== Xenopus tropicalis pkm (Pyruvate kinase) ==

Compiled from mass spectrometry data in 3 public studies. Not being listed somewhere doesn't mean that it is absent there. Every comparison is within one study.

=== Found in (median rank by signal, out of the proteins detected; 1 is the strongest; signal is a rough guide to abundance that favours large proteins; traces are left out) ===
- embryo: #10 of 1900 (1 study)
- toe tip with claw: #570 of 2100 (1 study)
- toe tip: #690 of 2300 (1 study)
- back skin: #900 of 2100 (1 study)

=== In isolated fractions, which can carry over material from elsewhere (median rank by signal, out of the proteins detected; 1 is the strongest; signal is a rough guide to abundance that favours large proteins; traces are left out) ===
- skin, stratum corneum: #170 of 1200 (1 study)